Title: Mus musculus Bms1 (BMS1 homolog, ribosome assembly protein (Yeast))

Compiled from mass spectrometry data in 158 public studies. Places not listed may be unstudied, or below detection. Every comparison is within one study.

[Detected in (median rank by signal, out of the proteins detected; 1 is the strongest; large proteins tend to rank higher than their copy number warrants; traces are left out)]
- MH22a cells | no. 630 of 6300 (1 study)
- N9 microglia | no. 870 of 6300 (1 study)
- embryonic stem cells | no. 790 of 4900 (14 studies, middle half 560 to 1000)
- Th2 cells | no. 970 of 7200 (2 studies, 610 to 1300)
- gastruloids | no. 850 of 5000 (1 study)
- T cells | no. 990 of 6100 (1 study)
- activated B cells | no. 1200 of 7800 (2 studies, 760 to 1600)
- induced regulatory T cells | no. 840 of 3800 (1 study)
- pluripotent stem cells | no. 1200 of 7000 (1 study)
- LLC cells | no. 1000 of 5500 (1 study)
- Th17 cells | no. 1100 of 6000 (1 study)
- cancer-associated fibroblasts | no. 1100 of 5500 (1 study)
- ML-1 cells | no. 1200 of 7000 (1 study)
- CD8+ T cells | no. 1200 of 6600 (8 studies, middle half 1100 to 2000)
- preCFU-E bone marrow progenitors | no. 1000 of 4400 (1 study)
- blood progenitor cells | no. 1400 of 8300 (1 study)
- NSC-34 cells | no. 1200 of 6300 (1 study)
- IMG microglial cells | no. 1500 of 7700 (2 studies, 1200 to 1800)
- Ba/F3 cells | no. 1300 of 4900 (3 studies, 1200 to 1500)
- head | no. 1400 of 5800 (1 study)
- spermatogonia | no. 1300 of 4600 (1 study)
- cytotoxic T cells | no. 1500 of 6600 (5 studies, 1200 to 1800)
- posterior presomitic mesoderm | no. 1600 of 7400 (1 study)
- CGR8 cells | no. 1500 of 6000 (1 study)
- anterior presomitic mesoderm | no. 1700 of 7500 (1 study)
- embryo | no. 1500 of 5700 (1 study)
- LM3 cells | no. 1500 of 5800 (1 study)
- somites | no. 1800 of 7500 (1 study)
- Pfa1 cells | no. 1300 of 4100 (1 study)
- mIMCD-3 cells | no. 1400 of 4700 (1 study)
- kidney medullary cells | no. 1400 of 4200 (1 study)
- fibroblasts | no. 1700 of 6400 (2 studies, 1500 to 2000)
- B cells | no. 1700 of 6000 (3 studies, 1400 to 2500)
- preMegE bone marrow progenitors | no. 1500 of 4200 (1 study)
- bone marrow inflammatory monocytes | no. 1800 of 6700 (1 study)
- lymph node T cells | no. 1900 of 7000 (1 study)
- naive CD8+ T cells | no. 1600 of 4700 (2 studies, 1300 to 1900)
- primary myoblasts | no. 1600 of 5000 (2 studies, 1100 to 2200)
- C2C12 cells | no. 1900 of 6100 (2 studies, 900 to 2800)
- BV-2 cells | no. 2100 of 7100 (2 studies, 1700 to 2500)
- embryonic fibroblasts | no. 2000 of 6500 (10 studies, middle half 1400 to 2800)
- spleen B cells | no. 1900 of 5900 (2 studies, 1500 to 2300)
- CD4+ T cells | no. 2200 of 7100 (6 studies, 1500 to 2700)
- thymus | no. 2400 of 8000 (1 study)
- pancreas | no. 2500 of 7900 (1 study)
- spinal cord neural stem cells | no. 2100 of 5400 (1 study)
- testis | no. 2800 of 8900 (2 studies, 2300 to 3200)
- lineage-negative bone marrow cells | no. 1900 of 4000 (1 study)
- neural stem cells | no. 1700 of 3400 (1 study)
- iKras PDAC cells | no. 2200 of 5100 (1 study)
- B16 cells | no. 2300 of 5600 (1 study)
- AML cells | no. 2300 of 5600 (1 study)
- pancreatic cancer cells | no. 2600 of 7100 (1 study)
- hepatocytes | no. 2600 of 7100 (2 studies, 2000 to 3300)
- osteoclasts | no. 1900 of 3400 (1 study)
- AML12 cells | no. 2300 of 4100 (1 study)
- bone marrow monocytes | no. 2300 of 4200 (1 study)
- hepatoma cells | no. 3300 of 8600 (1 study)
- spinal cord stem cell cultures | no. 2500 of 4900 (1 study)
- Hoxb8 progenitor cells | no. 2500 of 4800 (1 study)
- immortalized bone marrow-derived macrophages | no. 2100 of 3200 (2 studies, 1900 to 2200)
- marginal zone B cells | no. 2600 of 4900 (1 study)
- splenic marginal zone B cells | no. 2600 of 4900 (1 study)
- cortical astrocytes | no. 3000 of 6500 (1 study)
- bEnd.3 cells | no. 2700 of 5600 (1 study)
- hematopoietic progenitor cells | no. 3000 of 6600 (1 study)
- mini-oocytes | no. 2900 of 6000 (1 study)
- mast cells | no. 3000 of 6600 (1 study)
- neural progenitor cells | no. 3000 of 6300 (1 study)
- full-grown oocytes | no. 2500 of 4200 (1 study)
- intestinal epithelial cells | no. 3500 of 7300 (1 study)
- pancreatic epithelial cells | no. 3100 of 5400 (1 study)
- retinal progenitor cells | no. 3000 of 4700 (1 study)
- intestinal crypts | no. 2800 of 4100 (1 study)
- bone marrow-derived macrophages | no. 3700 of 7100 (2 studies, 2800 to 4600)
- microglia | no. 3800 of 7000 (1 study)
- spleen | no. 4000 of 7900 (4 studies, 2700 to 4800)
- intestine | no. 4100 of 8000 (1 study)
- cortical neurons | no. 4300 of 8600 (1 study)
- glomeruli | no. 4700 of 9700 (1 study)
- MIN6 cells | no. 4400 of 8300 (1 study)
- neocortex | no. 3500 of 5100 (1 study)
- kidney | no. 4200 of 7500 (4 studies, 2800 to 7100)
- kidney glomerulus | no. 5000 of 8800 (1 study)
- liver | no. 4700 of 7600 (8 studies, middle half 3300 to 5300)
- lung fibroblasts | no. 4600 of 7100 (1 study)
- hypothalamus | no. 4400 of 6300 (1 study)
- brain | no. 5200 of 8300 (2 studies, 3100 to 7400)
- lung | no. 5000 of 7400 (2 studies, 3200 to 6700)
- hippocampus | no. 5500 of 8400 (1 study)
- primary neurons | no. 5900 of 9200 (1 study)

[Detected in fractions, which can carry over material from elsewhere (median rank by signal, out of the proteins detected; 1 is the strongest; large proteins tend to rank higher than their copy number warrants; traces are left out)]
- pluripotent stem cells, chromatin | no. 190 of 5600 (1 study)
- embryonic stem cells, chromatin | no. 270 of 3500 (5 studies, 190 to 360)
- embryonic stem cells, nucleus | no. 420 of 4200 (3 studies, 260 to 1200)
- leptotene/zygotene spermatocytes, chromatin | no. 330 of 1700 (1 study)
- early differentiated embryonic stem cells, chromatin | no. 570 of 4200 (1 study)
- embryonic stem cells, nuclear extract | no. 600 of 3800 (1 study)
- epiblast stem cells, chromatin | no. 690 of 4000 (1 study)
- forebrain excitatory neurons, nucleus | no. 540 of 2100 (1 study)
- C2C12 cells, nucleus | no. 890 of 5800 (1 study)
- liver, pericentric heterochromatin | no. 600 of 2100 (1 study)
- iKras PDAC cells, RNA-bound proteins (OOPS interface) | no. 640 of 2200 (1 study)
- stem cells, chromatin | no. 1100 of 4600 (1 study)
- liver, nuclear extract | no. 1400 of 6500 (1 study)
- mesothelial cells, membranes | no. 1500 of 6000 (1 study)
- lung, nuclear extract | no. 1900 of 7400 (1 study)

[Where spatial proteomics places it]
- nucleus | liver, RAW264.7 cells
- nuclear pore complex/nuclear | primary neurons

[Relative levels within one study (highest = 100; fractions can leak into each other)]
- BV-2 cells 100, microglia 32, cultured microglia 4

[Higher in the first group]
- primary B cells from mouse lymph nodes, activated in culture | LPS + IL-4 stimulation vs naive | 3.9-fold (n=3)
- primary B cells from mouse lymph nodes | activated vs naive | 3.4-fold (n=3)
- CD19+ B cells sorted from lymph nodes of adult C57BL/6 mice | LPS and IL-4 (24 h) vs naive | 3-fold (n=3)
- B cells purified from lymph nodes of adult C57BL/6 mice | anti-CD40 (40 h) vs naive | 1.9-fold (n=3)
- B cells purified from lymph nodes of adult C57BL/6 mice | anti-CD40 + IL-4 (40 h) vs naive | 3.1-fold (n=3)
- B cells purified from lymph nodes of adult C57BL/6 mice | anti-IgM (40 h) vs naive | 3.1-fold (n=3)
- B cells purified from lymph nodes of adult C57BL/6 mice | anti-IgM + anti-CD40 (40 h) vs naive | 3.8-fold (n=3); this study has 2 more such comparisons
- primary CD4+ T cells from mice transduced with an empty vector | CD3/CD28 activation for 24 h vs non-stimulated, empty vector | 1.6-fold (n=4)
- primary CD4+ T cells from mice transduced with an empty vector | CD3/CD28 activation for 48 h vs non-stimulated, empty vector | 1.7-fold (n=4)
- mouse embryonic fibroblasts and early iPSC colonies during reprogramming with Yamanaka factors | CYLD-deficient vs wild-type, day 4 of reprogramming | 1.6-fold (n=3)
- mouse embryonic fibroblasts and early iPSC colonies during reprogramming with Yamanaka factors | day 3 vs day 0 of reprogramming, wild-type | 1.5-fold (n=3)
- mouse embryonic fibroblasts and early iPSC colonies during reprogramming with Yamanaka factors | day 3 vs day 0 of reprogramming, CYLD-deficient | 1.8-fold (n=3)
- intestinal epithelial cells isolated from the colon of mice | wild-type Citrobacter rodentium infection vs uninfected | 1.7-fold (n=2)
- naive CD4+ T cells purified from spleens of mice | 24 h activation with anti-CD3/CD28 vs resting, young mice | 2.6-fold (n=3)
- pancreas of mice | cerulein-induced acute pancreatitis vs sham | 1.5-fold (n=6)

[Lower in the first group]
- mouse embryonic stem cell-derived gastruloids | 48 h vs 0 h | 1.5-fold (n=3)
- neutrophils differentiated from mouse Hoxb8 cells for 4 days vs mouse Hoxb8 cell-derived progenitors, before differentiation | day 4 neutrophils vs day 0 progenitors, control cells | 3.8-fold (n=3)
- kidney of C57BL/6J mice | 4 weeks vs 1 week of age | 2.5-fold (n=10)
- macrophages differentiated in culture from mouse Hoxb8 progenitors with M-CSF | poly(I:C) (10 µg/ml, 24 h) vs untrained | 2.5-fold (n=4)
- cultured primary mouse mast cells | IgE and IL-4 vs untreated | 1.6-fold (n=4)
- mouse MH22a hepatoma cells | tirapazamine-resistant subline (kept in 5 µM tirapazamine) vs parental line | 1.5-fold (n=3)
- primary myoblasts isolated from mouse gastrocnemius muscle and expanded in culture | ERK inhibitor (24 h) vs DMSO | 2.3-fold (n=3)

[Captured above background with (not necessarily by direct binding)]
- affinity pull-downs from cultured mouse cells | FUS pull-down vs control pull-down | 3.2-fold (n=4)
- anti-GFP pull-downs from nuclear extracts of mouse E14 embryonic stem cells | Mta2-GFP pull-down vs untagged control pull-down, both after Mbd3 deletion | quantified only in Mta2 bait Mbd3 deleted (n=3, technical repeats)
- anti-TET1 ChIP-MS pull-downs from mouse embryonic stem cells grown in serum plus LIF | TET1 pull-down from wild-type cells vs Tet1 knockout cells | quantified only in wild type (n=3)
- streptavidin pull-downs with biotinylated RNA oligonucleotides from lysate of mouse NSC-34 cells | Biotin-pd7SK pull-down vs scrambled Biotin-scr control | 5.2-fold (n=3)
- anti-FLAG pull-downs from nuclear extracts of mouse P19 cells expressing Trnp1 | FLAG-Trnp1 pull-down vs untagged Trnp1 control | 2-fold (n=3)
- anti-EED pull-downs from mouse trophoblast stem cells | EED pull-down from wild-type vs Eed knockout cells | 7-fold (n=3)

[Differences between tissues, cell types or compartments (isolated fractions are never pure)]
- Mus musculus bone marrow monocytes | CD11b-high vs CD11b-low precursors, both from control mice | 1.9-fold lower (n=4)
- Mus musculus nuclear extract | kidney vs liver, ZT4 | 3.8-fold lower (n=3)
- Mus musculus nuclear extract | kidney vs liver, ZT7 | 1.5-fold lower (n=3)
- Mus musculus nuclear extract | kidney vs liver, ZT10 | 3.5-fold lower (n=3)
- Mus musculus | preCFU-E vs preMegE, both wild type | 1.6-fold higher (n=3)

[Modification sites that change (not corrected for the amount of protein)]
- S548 phosphorylation (Q6PGF5): mouse Ba/F3 pro-B cells expressing JAK2 | EPO vs untreated, wild-type JAK2 | 3-fold higher (n=4)
- S634 phosphorylation (Q6PGF5): mouse Ba/F3 pro-B cells expressing JAK2 V617F | Ybx1 shRNA knockdown vs non-targeting shRNA | 1.5-fold lower (n=4)
- S636 phosphorylation (Q6PGF5): mouse Ba/F3 pro-B cells expressing JAK2 V617F | MEK inhibitor vs DMSO | 2.3-fold lower (n=4)
- S642 phosphorylation (Q6PGF5): mouse Ba/F3 pro-B cells expressing JAK2 | EPO vs untreated, wild-type JAK2 | 2.8-fold lower (n=4)
- S642 phosphorylation (Q6PGF5): mouse Ba/F3 pro-B cells expressing JAK2 | ruxolitinib and EPO vs EPO alone, wild-type JAK2 | 2.8-fold higher (n=4)
- S642 phosphorylation (Q6PGF5): mouse Ba/F3 pro-B cells expressing JAK2 V617F | Ybx1 shRNA knockdown vs non-targeting shRNA | 1.9-fold higher (n=4)
- S646 phosphorylation (Q6PGF5): mouse Ba/F3 pro-B cells expressing JAK2 | ruxolitinib and EPO vs EPO alone, wild-type JAK2 | 3-fold higher (n=4)
- S659 phosphorylation (Q6PGF5): mouse Ba/F3 cells expressing FLT3-ITD with the insertion in the tyrosine kinase domain | quizartinib (24 h) vs untreated | 7-fold higher (n=4)
- S660 phosphorylation (Q6PGF5): mouse Ba/F3 pro-B cells expressing JAK2 | JAK2 V617F vs wild-type JAK2, both untreated | 4.5-fold lower (n=4)
- S660 phosphorylation (Q6PGF5): mouse Ba/F3 pro-B cells expressing JAK2 | ruxolitinib and EPO vs EPO alone, wild-type JAK2 | 5.4-fold lower (n=4)
- S805 phosphorylation (Q6PGF5): quiescent primary lung fibroblasts from mice, grown to confluence in culture | 450 mOsm/l medium vs 350 mOsm/l control, both at 37 °C | 1.5-fold lower (n=2)
- T803 phosphorylation (Q6PGF5): mouse Ba/F3 pro-B cells expressing JAK2 | ruxolitinib and EPO vs EPO alone, wild-type JAK2 | 2-fold lower (n=4)